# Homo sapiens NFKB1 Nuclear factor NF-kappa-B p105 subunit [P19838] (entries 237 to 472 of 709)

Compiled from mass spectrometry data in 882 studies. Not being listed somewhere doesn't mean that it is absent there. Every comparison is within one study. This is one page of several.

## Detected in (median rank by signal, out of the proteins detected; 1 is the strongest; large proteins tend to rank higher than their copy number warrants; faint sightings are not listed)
* visceral adipose tissue | rank 1300 of 2300 (1 study)
* craniopharyngioma | rank 2000 of 5300 (1 study)
* prostate cancer organoids | rank 2300 of 7100 (1 study)
* HBEC3-KT cells | rank 1800 of 4600 (1 study)
* HPNE cells | rank 1900 of 4900 (1 study)
* A375 cells | rank 2100 of 6000 (12 studies, middle half 1400 to 2300)
* U937 cells | rank 2000 of 5400 (6 studies, 1500 to 2600)
* low-grade serous ovarian carcinoma cell lines | rank 2000 of 5500 (1 study)
* THP-1 cells (Homo sapiens with Semliki Forest virus) | rank 1900 of 4900 (1 study)
* esophagus | rank 2100 of 5800 (3 studies, 2100 to 2500)
* OCI-AML2 cells | rank 2000 of 5200 (2 studies, 1600 to 2300)
* dermal fibroblasts | rank 2100 of 5800 (6 studies, 320 to 2600)
* coronary artery endothelial cells | rank 1900 of 4800 (2 studies, 1800 to 2000)
* A549 cells (Homo sapiens with Simian adenovirus Y25 with Severe acute respiratory syndrome coronavirus 2) | rank 2200 of 6400 (1 study)
* AsPC-1 cells | rank 2000 of 5300 (2 studies, 1800 to 2200)
* LX-2 cells | rank 2300 of 7300 (2 studies, 2300 to 2400)
* hematopoietic stem cells | rank 1600 of 3500 (1 study)
* SQ20B cells | rank 1600 of 3200 (1 study)
* cultured adipocytes | rank 2100 of 6000 (1 study)
* brain microvascular endothelial cells | rank 1900 of 4900 (5 studies, 1500 to 2200)
* LN-229 cells | rank 1500 of 2900 (1 study)
* SK-MEL-239 cells | rank 1900 of 4700 (1 study)
* MOLM-13 cells | rank 1900 of 4800 (4 studies, 1300 to 3000)
* pancreatic stroma | rank 2000 of 5300 (1 study)
* WM239A cells | rank 2400 of 7200 (1 study)
* pancreatic duct-like organoids | rank 2000 of 5200 (2 studies, 1900 to 2100)
* Ewing sarcoma cells | rank 2400 of 7300 (1 study)
* mammary xenograft tumor (Homo sapiens with Mus musculus) | rank 2500 of 8100 (1 study)
* ovarian carcinoma | rank 1900 of 4400 (1 study)
* SKOV3-IP1 cells | rank 2200 of 6300 (1 study)
* internal thoracic artery endothelial cells | rank 1600 of 3000 (1 study)
* SeAx cells | rank 1700 of 3500 (1 study)
* osteosarcoma cells | rank 2400 of 7100 (1 study)
* T24 cells | rank 2500 of 7700 (2 studies, 1900 to 3100)
* N/TERT keratinocytes | rank 1900 of 4700 (1 study)
* MDA-MB-231 cells | rank 2100 of 5300 (26 studies, middle half 1900 to 2400)
* DKFZ-BT40 cells | rank 2100 of 5600 (1 study)
* liver sinusoidal endothelial cells | rank 2400 of 6800 (1 study)
* THP-1 cells | rank 2000 of 5000 (16 studies, middle half 1900 to 2600)
* OMM2.5 cells | rank 1700 of 3400 (1 study)
* HFFF-TERT fibroblasts (Homo sapiens with human cytomegalovirus) | rank 2200 of 5800 (1 study)
* SiHa cells (Homo sapiens with Human papillomavirus type 16) | rank 1800 of 3900 (1 study)
* colon | rank 1900 of 4400 (6 studies, 890 to 2400)
* MV4-11 cells | rank 2300 of 6300 (6 studies, 2100 to 2900)
* QH cells | rank 1700 of 3500 (1 study)
* OE33 cells | rank 2000 of 4600 (2 studies, 960 to 3000)
* iPSC-derived microglia | rank 2400 of 6700 (2 studies, 1400 to 3400)
* cholangiocytes | rank 2500 of 7500 (1 study)
* gingival crevicular fluid (Homo sapiens with microbial community) | rank 1400 of 2500 (1 study)
* Burkitt lymphoma tumor | rank 2000 of 4900 (1 study)
* EBC-1 cells | rank 2500 of 7100 (1 study)
* pancreatic tumor epithelium | rank 1700 of 3200 (1 study)
* skin | rank 1800 of 3700 (5 studies, 1400 to 2300)
* colon mucosa | rank 1900 of 4200 (3 studies, 1600 to 1900)
* SK-BR-3 cells | rank 2200 of 5600 (3 studies, 1500 to 3300)
* RPMI-8226 cells | rank 2300 of 6200 (2 studies, 2100 to 2500)
* prostate tumor orthograft (Homo sapiens with Mus musculus) | rank 1600 of 3100 (1 study)
* WM-266-4 cells | rank 1500 of 2500 (1 study)
* KGN cells | rank 1900 of 4100 (3 studies, 1400 to 1900)
* MCF-7 cells | rank 2400 of 6400 (20 studies, middle half 1900 to 2900)
* lung adenocarcinoma cells | rank 2500 of 7100 (2 studies, 2000 to 3000)
* T47D cells | rank 2200 of 5600 (3 studies, 2100 to 2700)
* skin organoid epidermis | rank 2500 of 7100 (1 study)
* BT40 cells | rank 2000 of 4600 (1 study)
* midbrain organoids | rank 2400 of 6300 (1 study)
* liver endothelial cells | rank 2700 of 8400 (1 study)
* PEER cells | rank 1700 of 3400 (1 study)
* spleen | rank 1700 of 3200 (1 study)
* HT-29 cells | rank 2500 of 7100 (6 studies, 1900 to 3300)
* platelets | rank 1800 of 3500 (5 studies, 1500 to 2300)
* Hs 578T cells | rank 2300 of 5600 (2 studies, 840 to 3700)
* iPSC-derived myoblasts | rank 2300 of 5700 (1 study)
* HUVEC | rank 2600 of 7500 (4 studies, 2300 to 2800)
* sputum | rank 1500 of 2600 (1 study)
* diffuse intrinsic pontine glioma cells | rank 1500 of 2600 (1 study)
* DLD-1 cells | rank 1900 of 3800 (9 studies, middle half 1600 to 2100)
* acute myeloid leukemia cells | rank 2000 of 4300 (1 study)
* NCI-H2030 cells | rank 2300 of 5600 (2 studies)
* colon organoids | rank 2200 of 5400 (2 studies, 2200 to 2300)
* HSB-2 cells | rank 1800 of 3300 (1 study)
* exocrine pancreas | rank 2300 of 5800 (2 studies, 2100 to 2500)
* vertebra | rank 2300 of 5700 (1 study)
* SW1463 cells | rank 2800 of 8600 (1 study)
* SK-OV-3 cells | rank 1800 of 3400 (2 studies, 1500 to 2100)
* PC-3 cells | rank 2500 of 6600 (8 studies, middle half 1800 to 3000)
* A1847 cells | rank 2000 of 4400 (1 study)
* PNT1A cells | rank 2200 of 5300 (1 study)
* HCT116 cells | rank 2400 of 6000 (27 studies, middle half 1900 to 3100)
* prostate | rank 2100 of 4700 (2 studies, 1600 to 2600)
* MDA-MB-468 cells | rank 2400 of 6200 (4 studies, 1900 to 2700)
* LPS141 cells | rank 2500 of 6600 (1 study)
* brown adipocytes | rank 1700 of 3100 (1 study)
* pancreatic islets | rank 2400 of 5800 (2 studies, 1700 to 3100)
* PSN1 cells | rank 3000 of 8900 (1 study)
* ileum | rank 1900 of 3500 (1 study)
* LS174T cells | rank 2200 of 4700 (2 studies, 2000 to 2300)
* HFF-1 cells (Homo sapiens with Monkeypox virus) | rank 1700 of 3000 (1 study)
* liver | rank 2200 of 4800 (14 studies, middle half 1800 to 3000)
* esophageal epithelium | rank 1600 of 2500 (1 study)
* cytotrophoblast progenitor cells | rank 1700 of 2900 (1 study)
* Capan-2 cells | rank 1600 of 2400 (3 studies, 1400 to 1700)
* HepG2 cells | rank 2500 of 6400 (18 studies, middle half 2200 to 2900)
* SCC13 cells | rank 2100 of 4400 (1 study)
* heart left ventricle | rank 2600 of 6800 (2 studies, 2000 to 3200)
* head and neck squamous cell carcinoma tumor | rank 3000 of 9200 (1 study)
* colorectal tumor | rank 2300 of 5100 (4 studies, 1800 to 3100)
* monocyte-derived dendritic cells | rank 1500 of 2100 (1 study)
* pancreatic stellate cells | rank 2100 of 4200 (1 study)
* HPB-ALL cells | rank 1800 of 3200 (1 study)
* LNCaP cells | rank 2500 of 6100 (6 studies, 1800 to 3800)
* tumor-associated macrophages | rank 2200 of 4700 (2 studies, 1400 to 3000)
* NCI-H660 cells | rank 3100 of 9500 (1 study)
* KMS-34 cells | rank 2200 of 4700 (1 study)
* lung tumor | rank 2200 of 4700 (5 studies, 1100 to 2800)
* aortic endothelial cells | rank 2500 of 6100 (2 studies, 2000 to 3100)
* nasal mucosa | rank 2000 of 4000 (1 study)
* retinal pigment epithelium | rank 2700 of 7100 (1 study)
* vertebra bone marrow | rank 2400 of 5400 (1 study)
* epidermis | rank 1700 of 2600 (1 study)
* DAOY cells | rank 2500 of 5900 (2 studies, 2400 to 2700)
* right atrium | rank 2400 of 5200 (2 studies, 2200 to 2500)
* hepatic stellate cells | rank 2600 of 6400 (1 study)
* pancreatic neuroendocrine neoplasm | rank 2700 of 7000 (1 study)
* breast | rank 2500 of 5900 (3 studies, 1500 to 2500)
* liver metastasis | rank 2700 of 7000 (1 study)
* HT-1080 cells | rank 2300 of 5000 (5 studies, 1800 to 3400)
* SW48 cells | rank 1900 of 3400 (1 study)
* tumor pericytes | rank 2500 of 5600 (1 study)
* NCI-H23 cells | rank 2600 of 6100 (2 studies, 1900 to 3200)
* HK-2 cells | rank 2200 of 4600 (2 studies, 1300 to 3200)
* HCT-15 cells | rank 2400 of 5400 (1 study)
* oral squamous cell carcinoma | rank 2200 of 4600 (1 study)
* pelvis bone marrow | rank 2500 of 5500 (1 study)
* PANC-1 cells | rank 2800 of 7200 (4 studies, 2800 to 3100)
* stem cell-derived islets | rank 2300 of 4700 (1 study)
* proximal tubular epithelial cells | rank 2700 of 6400 (1 study)
* SCC61 cells | rank 1900 of 3300 (1 study)
* meibomian gland carcinoma cells | rank 2000 of 3800 (1 study)
* hCMEC/D3 cells | rank 2500 of 5500 (2 studies, 2100 to 2800)
* brain | rank 2500 of 5700 (2 studies, 2100 to 2900)
* left atrium | rank 2400 of 5300 (1 study)
* hTERT-BJ-5ta fibroblasts | rank 1600 of 2300 (1 study)
* endothelial colony forming cells | rank 3100 of 8300 (1 study)
* Tig120 fibroblasts | rank 2000 of 3500 (1 study)
* ARPE-19 cells | rank 2700 of 6600 (2 studies, 2600 to 2900)
* SEM cells | rank 3000 of 8100 (1 study)
* adrenal gland | rank 2700 of 6300 (3 studies, 1600 to 3600)
* podocytes | rank 1800 of 2900 (1 study)
* brain endothelial cells | rank 3100 of 8500 (1 study)
* left ventricle | rank 2700 of 6200 (3 studies, 2600 to 3700)
* fibroblastic foci | rank 1800 of 2700 (1 study)
* pancreatic cancer cells | rank 2900 of 7000 (2 studies, 2600 to 3100)
* skin fibroblasts | rank 2200 of 4300 (8 studies, middle half 1800 to 2600)
* temporal artery | rank 2200 of 4200 (1 study)
* prostate cancer cells | rank 3100 of 8400 (2 studies, 2800 to 3500)
* H441 cells | rank 3000 of 7700 (2 studies, 2700 to 3300)
* A431 cells | rank 3100 of 7900 (3 studies, 2400 to 3600)
* low-grade serous ovarian cancer cells | rank 2000 of 3400 (1 study)
* limbal epithelial stem cells | rank 2200 of 4100 (1 study)
* A549-hACE2 cells (Homo sapiens with Severe acute respiratory syndrome coronavirus 2) | rank 2800 of 6700 (1 study)
* kidney tubulointerstitium | rank 2900 of 6800 (1 study)
* K562 cells | rank 2900 of 6900 (17 studies, middle half 2600 to 3800)
* THP-1 cells (Homo sapiens with Mycobacterium marinum) | rank 1900 of 3100 (1 study)
* SNU-423 cells | rank 2800 of 6600 (1 study)
* A375R cells | rank 2600 of 5600 (1 study)
* testis | rank 2600 of 5700 (1 study)
* A549-hACE2 cells | rank 2900 of 6700 (1 study)
* HFF-1 cells | rank 2600 of 5400 (3 studies, 2100 to 3200)
* cardiac fibroblasts | rank 2200 of 3900 (1 study)
* UM-UC-3 cells | rank 2300 of 4100 (2 studies, 2100 to 2400)
* honeycomb cyst airway | rank 2100 of 3500 (1 study)
* gastric cancer cell lines | rank 3100 of 7500 (1 study)
* NCI-H838 cells | rank 2000 of 3100 (1 study)
* ACHN cells | rank 2100 of 3400 (1 study)
* transplanted colon organoids | rank 2400 of 4700 (1 study)
* kidney cortex | rank 2800 of 6200 (1 study)
* iPSC-derived astrocytes | rank 2900 of 6900 (3 studies, 2000 to 3800)
* A2780 cells | rank 3000 of 7300 (3 studies, 2700 to 3400)
* cardiac endothelial cells | rank 3300 of 8400 (1 study)
* bone marrow mesenchymal stromal cells | rank 2700 of 5800 (1 study)
* KARPAS-45 cells | rank 2100 of 3400 (1 study)
* MEG-01 cells | rank 3100 of 7300 (2 studies, 1900 to 4200)
* SW480 and SW620 cells | rank 2200 of 3700 (1 study)
* A549 cells (Homo sapiens with Influenza A virus) | rank 3300 of 8600 (3 studies, 3000 to 3900)
* intestinal organoid monolayers (Homo sapiens with microbial community) | rank 2900 of 6300 (1 study)
* aortic valve | rank 2200 of 3800 (1 study)
* HCC1937 cells | rank 2300 of 4100 (1 study)
* sperm | rank 3000 of 6800 (2 studies, 1600 to 4400)
* BT-474 cells | rank 2800 of 5800 (4 studies, 2000 to 4200)
* cultured cancer cells | rank 3300 of 8300 (1 study)
* OCI cells | rank 2000 of 2900 (1 study)
* A549 cells | rank 3100 of 7100 (20 studies, middle half 2100 to 3800)
* Huh7 cells (Homo sapiens with Severe acute respiratory syndrome coronavirus 2) | rank 2800 of 5900 (2 studies, 2500 to 3100)
* Caco-2 cells (Homo sapiens with Severe acute respiratory syndrome coronavirus 2) | rank 2600 of 5100 (4 studies, 1500 to 3900)
* kidney endothelial cells | rank 3400 of 8500 (1 study)
* 143B cells | rank 2500 of 4500 (1 study)
* enteroids | rank 3000 of 6300 (1 study)
* DU145 cells | rank 2900 of 6200 (2 studies, 2800 to 3100)
* femoral artery | rank 2200 of 3600 (1 study)
* microglia | rank 3200 of 7200 (1 study)
* Huh7 cells | rank 3200 of 7500 (8 studies, middle half 2700 to 3600)
* RCC4 cells | rank 3000 of 6300 (1 study)
* HepAD38 cells | rank 2500 of 4400 (1 study)
* HMC3 cells | rank 3400 of 8200 (1 study)
* SK-N-BE(2) cells | rank 3100 of 6800 (2 studies, 2800 to 3400)
* Panc 10.05 cells | rank 2800 of 5500 (1 study)
* fibroblasts | rank 3100 of 6800 (5 studies, 1100 to 3200)
* PL-21 cells | rank 2900 of 5700 (1 study)
* GAMG cells | rank 3200 of 7000 (2 studies, 3000 to 3300)
* SH-SY5Y cells | rank 3300 of 7500 (9 studies, middle half 2900 to 3800)
* stratum corneum | rank 2300 of 3500 (1 study)
* D283 Med cells | rank 3700 of 9600 (1 study)
* colorectal adenoma | rank 2800 of 5200 (2 studies, 1900 to 3600)
* blood outgrowth endothelial cells | rank 3500 of 8300 (1 study)
* skull bone marrow | rank 2500 of 4300 (1 study)
* lung endothelial cells | rank 3500 of 8500 (1 study)
* WPMY-1 cells | rank 2100 of 3100 (1 study)
* A549-ACE2 cells (Homo sapiens with Severe acute respiratory syndrome-related coronavirus) | rank 2900 of 5700 (1 study)
* subcutaneous adipose tissue | rank 2400 of 3900 (3 studies, 1200 to 2900)
* HFF-1 cells (Homo sapiens with Human betaherpesvirus 5) | rank 2800 of 5100 (1 study)
* dental pulp stem cells | rank 2600 of 4400 (1 study)
* HPAF-II cells | rank 2700 of 4900 (1 study)
* BT-20 cells | rank 3000 of 6000 (2 studies, 2700 to 3400)
* Caki-1 cells | rank 2300 of 3400 (1 study)
* intestinal epithelial cell monolayers | rank 2900 of 5500 (1 study)
* HEK293 cells | rank 3400 of 7300 (21 studies, middle half 3200 to 4300)
* glioma stem cells | rank 3700 of 8500 (2 studies, 2600 to 4700)
* 293T cells (Homo sapiens with Severe acute respiratory syndrome coronavirus 2) | rank 3500 of 7600 (1 study)
* HEK293T cells | rank 3400 of 7200 (18 studies, middle half 3000 to 4000)
* EA.hy926 cells | rank 3500 of 7900 (2 studies, 3400 to 3700)
* umbilical vein endothelial cells | rank 3000 of 5900 (3 studies, 1700 to 3200)
* KM12C cells | rank 3300 of 6800 (1 study)
* 293T cells | rank 3500 of 7600 (1 study)
* MelJuSo cells | rank 3300 of 6700 (1 study)
* Calu-3 cells (Homo sapiens with Severe acute respiratory syndrome coronavirus 2) | rank 3400 of 7400 (4 studies, 2400 to 4200)
* bone marrow mesenchymal progenitor cells | rank 2400 of 3500 (1 study)